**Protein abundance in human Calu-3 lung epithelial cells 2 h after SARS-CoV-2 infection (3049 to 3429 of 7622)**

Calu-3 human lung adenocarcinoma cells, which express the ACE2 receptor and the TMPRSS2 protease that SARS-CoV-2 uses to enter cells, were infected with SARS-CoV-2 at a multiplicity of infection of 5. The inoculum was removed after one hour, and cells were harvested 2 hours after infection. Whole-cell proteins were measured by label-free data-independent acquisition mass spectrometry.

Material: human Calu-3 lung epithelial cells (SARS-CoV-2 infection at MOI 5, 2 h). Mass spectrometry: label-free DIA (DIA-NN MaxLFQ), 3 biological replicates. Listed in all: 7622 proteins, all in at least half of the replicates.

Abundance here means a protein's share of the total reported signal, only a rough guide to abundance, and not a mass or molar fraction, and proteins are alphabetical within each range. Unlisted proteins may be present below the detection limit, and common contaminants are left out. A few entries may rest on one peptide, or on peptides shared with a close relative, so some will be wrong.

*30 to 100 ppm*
• ABCB6 ATP-binding cassette sub-family B member 6
• ABCC1 Multidrug resistance-associated protein 1
• ABLIM1 Actin-binding LIM protein 1
• ABLIM3 Actin-binding LIM protein 3
• ACAD11 Acyl-CoA dehydrogenase family member 11
• ACADS Short-chain specific acyl-CoA dehydrogenase, mitochondrial
• ACADSB Short/branched chain specific acyl-CoA dehydrogenase, mitochondrial
• ACP6 Lysophosphatidic acid phosphatase type 6
• ACSM4 Acyl-coenzyme A synthetase ACSM4, mitochondrial
• ADAM17 Disintegrin and metalloproteinase domain-containing protein 17
• ADD3 Gamma-adducin
• ADI1 Acireductone dioxygenase
• ADISSP Adipose-secreted signaling protein
• ADO 2-aminoethanethiol dioxygenase
• AHDC1 Transcription factor Gibbin
• AIFM2 Ferroptosis suppressor protein 1
• AK1 Adenylate kinase isoenzyme 1
• AK6 Adenylate kinase isoenzyme 6
• AKAP8L A-kinase anchor protein 8-like
• ALDH16A1 Aldehyde dehydrogenase family 16 member A1
• ALG8 Dolichyl pyrophosphate Glc1Man9GlcNAc2 alpha-1,3-glucosyltransferase
• ALOX5 Polyunsaturated fatty acid 5-lipoxygenase
• ANK1 Ankyrin-1
• ANKFY1 Rabankyrin-5
• ANKLE2 Ankyrin repeat and LEM domain-containing protein 2
• ANLN Anillin
• APLP2 Amyloid beta precursor like protein 2
• ARAF Serine/threonine-protein kinase A-Raf
• ASB9 Ankyrin repeat and SOCS box protein 9
• ASH2L Set1/Ash2 histone methyltransferase complex subunit ASH2
• ATG16L1 Autophagy-related protein 16-1
• ATP6V1C1 V-type proton ATPase subunit C 1
• ATP6V1D V-type proton ATPase subunit D
• ATXN7L3B Ataxin-7-like protein 3B
• B3GNT3 N-acetyllactosaminide beta-1,3-N-acetylglucosaminyltransferase 3
• BAZ1B Tyrosine-protein kinase BAZ1B
• BCKDHB 2-oxoisovalerate dehydrogenase subunit beta, mitochondrial
• BCKDK Branched-chain alpha-ketoacid dehydrogenase kinase
• BICC1 Protein bicaudal C homolog 1
• BMS1 Ribosome biogenesis protein BMS1 homolog
• BRAT1 Integrator complex assembly factor BRAT1
• BRCC3 Lys-63-specific deubiquitinase BRCC36
• CBR4 3-oxoacyl-[acyl-carrier-protein] reductase
• CC2D1A Coiled-coil and C2 domain-containing protein 1A
• CCDC25 Coiled-coil domain-containing protein 25
• CCDC93 Coiled-coil domain-containing protein 93
• CD276 CD276 antigen
• CDC42BPB Serine/threonine-protein kinase MRCK beta
• CDK4 Cyclin-dependent kinase 4
• CDK5 Cyclin-dependent kinase 5
• CDK6 Cyclin-dependent kinase 6
• CDK7 Cyclin-dependent kinase 7
• CDK9 Cyclin-dependent kinase 9
• CDKAL1 Threonylcarbamoyladenosine tRNA methylthiotransferase
• CDKN2AIP CDKN2A-interacting protein
• CEACAM1 Cell adhesion molecule CEACAM1
• CEMIP2 Cell surface hyaluronidase CEMIP2
• CEP170 Centrosomal protein of 170 kDa
• CHID1 Chitinase domain-containing protein 1
• CHMP7 Charged multivesicular body protein 7
• CIAO1 Probable cytosolic iron-sulfur protein assembly protein CIAO1
• CLASP1 CLIP-associating protein 1
• CLDN1 Claudin-1
• CNOT7 CCR4-NOT transcription complex subunit 7
• COA3 Cytochrome c oxidase assembly factor 3 homolog, mitochondrial
• COA6 Cytochrome c oxidase assembly factor 6 homolog
• COBLL1 Cordon-bleu protein-like 1
• COG1 Conserved oligomeric Golgi complex subunit 1
• COG2 Conserved oligomeric Golgi complex subunit 2
• COMMD2 COMM domain-containing protein 2
• COPG2 Coatomer subunit gamma-2
• COQ5 2-methoxy-6-polyprenyl-1,4-benzoquinol methylase, mitochondrial
• COQ8B Atypical kinase COQ8B, mitochondrial
• CORO2A Coronin-2A
• COX6B1 Cytochrome c oxidase subunit 6B1
• CSNK1D Casein kinase I isoform delta
• CTR9 RNA polymerase-associated protein CTR9 homolog
• CUL5 Cullin-5
• CWC15 Spliceosome-associated protein CWC15 homolog
• CYFIP2 Cytoplasmic FMR1-interacting protein 2
• DAXX Death domain-associated protein 6
• DBT Lipoamide acyltransferase component of branched-chain alpha-keto acid dehydrogenase complex, mitochondrial
• DCAF13 DDB1- and CUL4-associated factor 13
• DCAF8 DDB1- and CUL4-associated factor 8
• DDX52 Probable ATP-dependent RNA helicase DDX52
• DHODH Dihydroorotate dehydrogenase (quinone), mitochondrial
• DHRS3 Short-chain dehydrogenase/reductase 3
• DHRS4 Dehydrogenase/reductase SDR family member 4
• DHTKD1 2-oxoadipate dehydrogenase complex component E1
• DHX37 Probable ATP-dependent RNA helicase DHX37
• DIS3 Exosome complex exonuclease RRP44
• DNAH2 Dynein axonemal heavy chain 2
• DNAJC1 DnaJ homolog subfamily C member 1
• DOCK5 Dedicator of cytokinesis protein 5
• DSC2 Desmocollin-2
• DTD1 D-aminoacyl-tRNA deacylase 1
• DTX3L E3 ubiquitin-protein ligase DTX3L
• DUSP12 Dual specificity protein phosphatase 12
• EEF2K Eukaryotic elongation factor 2 kinase
• EFL1 Elongation factor-like GTPase 1
• EI24 Etoposide-induced protein 2.4 homolog
• EIF3C Eukaryotic translation initiation factor 3 subunit C
• ELAC2 Zinc phosphodiesterase ELAC protein 2
• ELMO3 Engulfment and cell motility protein 3
• ELP4 Elongator complex protein 4
• ERAL1 GTPase Era, mitochondrial
• ERCC2 General transcription and DNA repair factor IIH helicase subunit XPD
• ESRP2 Epithelial splicing regulatory protein 2
• EXOC5 Exocyst complex component 5
• EXOC6 Exocyst complex component 6
• EXOC7 Exocyst complex component 7
• EXOSC3 Exosome complex component RRP40
• FAM114A1 Protein NOXP20
• FAM114A2 Protein FAM114A2
• FAM98A Protein FAM98A
• FAM98C Protein FAM98C
• FGD4 FYVE, RhoGEF and PH domain-containing protein 4
• FGF2 Fibroblast growth factor 2
• FKBP11 Peptidyl-prolyl cis-trans isomerase FKBP11
• FKBP5 Peptidyl-prolyl cis-trans isomerase FKBP5
• FNTA Protein farnesyltransferase/geranylgeranyltransferase type-1 subunit alpha
• FRRS1 Ferric-chelate reductase 1
• FUCA2 Plasma alpha-L-fucosidase
• FUT8 Alpha-(1,6)-fucosyltransferase
• GAPVD1 GTPase-activating protein and VPS9 domain-containing protein 1
• GATAD2B Transcriptional repressor p66-beta
• GATB Glutamyl-tRNA(Gln) amidotransferase subunit B, mitochondrial
• GBF1 Golgi-specific brefeldin A-resistance guanine nucleotide exchange factor 1
• GLUD2 Glutamate dehydrogenase 2, mitochondrial
• GNAQ Guanine nucleotide-binding protein G(q) subunit alpha
• GNPAT Dihydroxyacetone phosphate acyltransferase
• GOLT1B Vesicle transport protein GOT1B
• GPATCH1 G patch domain-containing protein 1
• GPT2 Alanine aminotransferase 2
• GPX1 Glutathione peroxidase 1
• GRHL2 Grainyhead-like protein 2 homolog
• GRIPAP1 GRIP1-associated protein 1
• GSTT1 Glutathione S-transferase theta-1
• GTF2B Transcription initiation factor IIB
• GTF2E1 General transcription factor IIE subunit 1
• GTF2F1 General transcription factor IIF subunit 1
• GTF3C1 General transcription factor 3C polypeptide 1
• GTSF1 Gametocyte-specific factor 1
• GUK1 Guanylate kinase
• H1-1 Histone H1.1
• HARS2 Histidine--tRNA ligase, mitochondrial
• HNRNPLL Heterogeneous nuclear ribonucleoprotein L-like
• HPDL 4-hydroxyphenylpyruvate dioxygenase-like protein
• HSD17B2 17-beta-hydroxysteroid dehydrogenase type 2
• HSP90AA4P Putative heat shock protein HSP 90-alpha A4
• HSPA2 Heat shock-related 70 kDa protein 2
• HSPG2 Basement membrane-specific heparan sulfate proteoglycan core protein
• HYPK Huntingtin-interacting protein K
• IAH1 Isoamyl acetate-hydrolyzing esterase 1 homolog
• IBA57 Iron-sulfur cluster assembly factor IBA57, mitochondrial
• IFIT1 Antiviral innate immune response effector IFIT1
• IGF2 Insulin-like growth factor 2
• INPP1 Inositol polyphosphate 1-phosphatase
• IPO11 Importin-11
• IQGAP3 Ras GTPase-activating-like protein IQGAP3
• ISG20 Interferon-stimulated gene 20 kDa protein
• ITFG1 T-cell immunomodulatory protein
• ITGB5 Integrin beta-5
• ITGB6 Integrin beta-6
• ITGB8 Integrin beta-8
• KCMF1 E3 ubiquitin-protein ligase KCMF1
• KDELR1 ER lumen protein-retaining receptor 1
• KDELR2 ER lumen protein-retaining receptor 2
• KIAA0319L Dyslexia-associated protein KIAA0319-like protein
• KIAA1217 Sickle tail protein homolog
• KIF4A Chromosome-associated kinesin KIF4A
• KMT2C Histone-lysine N-methyltransferase 2C
• KNOP1 Lysine-rich nucleolar protein 1
• KPNA1 Importin subunit alpha-5
• KRTCAP2 Dolichyl-diphosphooligosaccharide--protein glycosyltransferase subunit KCP2
• LACTB Serine beta-lactamase-like protein LACTB, mitochondrial
• LANCL2 LanC-like protein 2
• LARP4 La-related protein 4
• LARP7 La-related protein 7
• LAS1L Ribosomal biogenesis protein LAS1L
• LSM14B Protein LSM14 homolog B
• LY75 Lymphocyte antigen 75
• MACC1 Metastasis-associated in colon cancer protein 1
• MAD1L1 Mitotic spindle assembly checkpoint protein MAD1
• MAP1S Microtubule-associated protein 1S
• MBD2 Methyl-CpG-binding domain protein 2
• MCAT Malonyl-CoA-acyl carrier protein transacylase, mitochondrial
• MDN1 Midasin
• MEAK7 MTOR-associated protein MEAK7
• MED1 Mediator of RNA polymerase II transcription subunit 1
• MEMO1 Protein MEMO1
• METTL13 eEF1A lysine and N-terminal methyltransferase
• MIA3 Transport and Golgi organization protein 1 homolog
• MKKS Alternative protein MKKS
• MMTAG2 Multiple myeloma tumor-associated protein 2
• MOCS3 Adenylyltransferase and sulfurtransferase MOCS3
• MPI Mannose-6-phosphate isomerase
• MPRIP Myosin phosphatase Rho-interacting protein
• MRM1 rRNA methyltransferase 1, mitochondrial
• MRPL42 Large ribosomal subunit protein mL42
• MRPL50 Large ribosomal subunit protein mL50
• MRPS30 Large ribosomal subunit protein mL65
• MRPS6 Small ribosomal subunit protein bS6m
• MSTO1 Protein misato homolog 1
• MTCL1 Microtubule cross-linking factor 1
• MTIF2 Translation initiation factor IF-2, mitochondrial
• MYEF2 Myelin expression factor 2
• NAA10 N-alpha-acetyltransferase 10
• NAT14 Probable N-acetyltransferase 14
• NCAPH Condensin complex subunit 2
• NCK2 Cytoplasmic protein NCK2
• NELFB Negative elongation factor B
• NEMF Ribosome quality control complex subunit NEMF
• NIP7 60S ribosome subunit biogenesis protein NIP7 homolog
• NME2P1 Putative nucleoside diphosphate kinase
• NMRAL1 NmrA-like family domain-containing protein 1
• NOA1 Nitric oxide-associated protein 1
• NOC4L Nucleolar complex protein 4 homolog
• NOL11 Nucleolar protein 11
• NOL6 Nucleolar protein 6
• NOM1 Nucleolar MIF4G domain-containing protein 1
• NOP53 Ribosome biogenesis protein NOP53
• NRBP1 Nuclear receptor-binding protein
• NTMT1 N-terminal Xaa-Pro-Lys N-methyltransferase 1
• NUP188 Nucleoporin NUP188
• NUP58 Nucleoporin p58/p45
• OAS2 2'-5'-oligoadenylate synthase 2
• ODR4 Protein odr-4 homolog
• OPA3 Optic atrophy 3 protein
• OVCA2 Esterase OVCA2
• PALS2 Protein PALS2
• PAPOLA Poly(A) polymerase alpha
• PARP9 Protein mono-ADP-ribosyltransferase PARP9
• PDLIM4 PDZ and LIM domain protein 4
• PDPR Pyruvate dehydrogenase phosphatase regulatory subunit, mitochondrial
• PEX11B Peroxisomal membrane protein 11B
• PGGT1B Geranylgeranyl transferase type-1 subunit beta
• PHKA2 Phosphorylase b kinase regulatory subunit alpha, liver isoform
• PIK3C2A Phosphatidylinositol 4-phosphate 3-kinase C2 domain-containing subunit alpha
• PIK3R4 Phosphoinositide 3-kinase regulatory subunit 4
• PITPNA Phosphatidylinositol transfer protein alpha isoform
• PLAU Urokinase-type plasminogen activator
• PMEPA1 Protein TMEPAI
• PNPLA2 Patatin-like phospholipase domain-containing protein 2
• POGZ Pogo transposable element with ZNF domain
• POLB DNA polymerase beta
• POLR2L DNA-directed RNA polymerases I, II, and III subunit RPABC5
• PPIE Peptidyl-prolyl cis-trans isomerase E
• PPIL4 Peptidyl-prolyl cis-trans isomerase-like 4
• PPM1A Protein phosphatase 1A
• PPM1H Protein phosphatase 1H
• PPP2R5C Serine/threonine-protein phosphatase 2A 56 kDa regulatory subunit gamma isoform
• PPP2R5E Serine/threonine-protein phosphatase 2A 56 kDa regulatory subunit epsilon isoform
• PPP3R1 Calcineurin subunit B type 1
• PPP6R1 Serine/threonine-protein phosphatase 6 regulatory subunit 1
• PRKAG1 5'-AMP-activated protein kinase subunit gamma-1
• PRKD2 Serine/threonine-protein kinase D2
• PRPF38A Pre-mRNA-splicing factor 38A
• PSMG2 Proteasome assembly chaperone 2
• PTK7 Inactive tyrosine-protein kinase 7
• PTPRF Receptor-type tyrosine-protein phosphatase F
• PUM1 Pumilio homolog 1
• PWP1 Periodic tryptophan protein 1 homolog
• PYROXD1 Pyridine nucleotide-disulfide oxidoreductase domain-containing protein 1
• RAB32 Ras-related protein Rab-32
• RABL3 Rab-like protein 3
• RAI14 Ankycorbin
• RANBP3 Ran-binding protein 3
• RAP2C Ras-related protein Rap-2c
• RBBP6 E3 ubiquitin-protein ligase RBBP6
• RBM28 RNA-binding protein 28
• RBM7 RNA-binding protein 7
• RDH14 Retinol dehydrogenase 14
• REEP6 Receptor expression-enhancing protein 6
• RELCH RAB11-binding protein RELCH
• RHPN2 Rhophilin-2
• RMDN1 Regulator of microtubule dynamics protein 1
• RNF13 E3 ubiquitin-protein ligase RNF13
• RNF20 E3 ubiquitin-protein ligase BRE1A
• ROCK2 Rho-associated protein kinase 2
• RPAP3 RNA polymerase II-associated protein 3
• RPL22L1 Ribosomal protein eL22-like
• RPS6KL1 Ribosomal protein S6 kinase-like 1
• RRP1B Ribosomal RNA processing protein 1 homolog B
• RRP7A Ribosomal RNA-processing protein 7 homolog A
• RUFY1 RUN and FYVE domain-containing protein 1
• SCLY Selenocysteine lyase
• SCYL1 N-terminal kinase-like protein
• SDCBP Syntenin-1
• SEH1L Nucleoporin SEH1
• SERINC1 Serine incorporator 1
• SETD3 Actin-histidine N-methyltransferase
• SF3B5 Splicing factor 3B subunit 5
• SFT2D3 Vesicle transport protein SFT2C
• SH3PXD2B SH3 and PX domain-containing protein 2B
• SIGMAR1 Sigma non-opioid intracellular receptor 1
• SIL1 Nucleotide exchange factor SIL1
• SIRT5 NAD-dependent protein deacylase sirtuin-5, mitochondrial
• SLC20A2 Sodium-dependent phosphate transporter 2
• SLC2A4RG SLC2A4 regulator
• SLC44A2 Choline transporter-like protein 2
• SLX9 Ribosome biogenesis protein SLX9 homolog
• SMARCA4 SWI/SNF-related matrix-associated actin-dependent regulator of chromatin subfamily A member 4
• SMCHD1 Structural maintenance of chromosomes flexible hinge domain-containing protein 1
• SMNDC1 Survival of motor neuron-related-splicing factor 30
• SNRNP27 U4/U6.U5 small nuclear ribonucleoprotein 27 kDa protein
• SNX33 Sorting nexin-33
• SORBS2 Sorbin and SH3 domain-containing protein 2
• SORBS3 Vinexin
• SRPK2 SRSF protein kinase 2
• STAG2 Cohesin subunit SA-2
• STAM Signal transducing adapter molecule 1
• STBD1 Starch-binding domain-containing protein 1
• STRIP1 Striatin-interacting protein 1
• STX5 Syntaxin-5
• SUMF1 Formylglycine-generating enzyme
• SWAP70 Switch-associated protein 70
• SYNRG Synergin gamma
• TBC1D17 TBC1 domain family member 17
• TBC1D5 TBC1 domain family member 5
• TFB2M Dimethyladenosine transferase 2, mitochondrial
• THOC1 THO complex subunit 1
• THOC5 THO complex subunit 5
• TIMM21 Mitochondrial import inner membrane translocase subunit Tim21
• TIMM8A Mitochondrial import inner membrane translocase subunit Tim8 A
• TJP3 Tight junction protein ZO-3
• TMC5 Transmembrane channel-like protein 5
• TMED1 Transmembrane emp24 domain-containing protein 1
• TMEM123 Porimin
• TMEM160 Transmembrane protein 160
• TMEM30B Cell cycle control protein 50B
• TMEM70 Transmembrane protein 70, mitochondrial
• TMLHE Trimethyllysine dioxygenase, mitochondrial
• TNFRSF10B Tumor necrosis factor receptor superfamily member 10B
• TP53I11 Tumor protein p53-inducible protein 11
• TPMT Thiopurine S-methyltransferase
• TPRKB EKC/KEOPS complex subunit TPRKB
• TPST1 Protein-tyrosine sulfotransferase 1
• TRAPPC5 Trafficking protein particle complex subunit 5
• TRAPPC8 Trafficking protein particle complex subunit 8
• TRIP13 Pachytene checkpoint protein 2 homolog
• TRIR Telomerase RNA component interacting RNase
• TRMT5 tRNA (guanine(37)-N(1))-methyltransferase
• TSEN34 tRNA-splicing endonuclease subunit Sen34
• TSPAN13 Tetraspanin-13
• TSPAN15 Tetraspanin-15
• TSTD1 Thiosulfate:glutathione sulfurtransferase
• TTC4 Tetratricopeptide repeat protein 4
• TUBB4A Tubulin beta-4A chain
• TUBG1 Tubulin gamma-1 chain
• TXLNG Gamma-taxilin
• TXNDC9 Thioredoxin domain-containing protein 9
• TXNL4A Thioredoxin-like protein 4A
• UBAP2 Ubiquitin-associated protein 2
• UBE2Q1 Ubiquitin-conjugating enzyme E2 Q1
• UBE3C Ubiquitin-protein ligase E3C
• UBL4A Ubiquitin-like protein 4A
• UBXN7 UBX domain-containing protein 7
• UQCC1 Ubiquinol-cytochrome c reductase complex assembly factor 1
• URM1 Ubiquitin-related modifier 1
• USP15 Ubiquitin carboxyl-terminal hydrolase 15
• USP24 Ubiquitin carboxyl-terminal hydrolase 24
• USP47 Ubiquitin carboxyl-terminal hydrolase 47
• UTP15 U3 small nucleolar RNA-associated protein 15 homolog
• UTP20 Small subunit processome component 20 homolog
• UTP6 U3 small nucleolar RNA-associated protein 6 homolog
• VAC14 Protein VAC14 homolog
• VKORC1L1 Vitamin K epoxide reductase complex subunit 1-like protein 1
• VPS37B Vacuolar protein sorting-associated protein 37B
• VPS52 Vacuolar protein sorting-associated protein 52 homolog
• WDFY1 WD repeat and FYVE domain-containing protein 1
• WDR13 WD repeat-containing protein 13
• WDR26 WD repeat-containing protein 26
• WDR46 WD repeat-containing protein 46
• WDR75 WD repeat-containing protein 75
• WWTR1 WW domain-containing transcription regulator protein 1
• XPO4 Exportin-4
• YIPF4 Protein YIPF4
• YME1L1 ATP-dependent zinc metalloprotease YME1L1
• ZC3H7B Zinc finger CCCH domain-containing protein 7B
• ZNF428 Zinc finger protein 428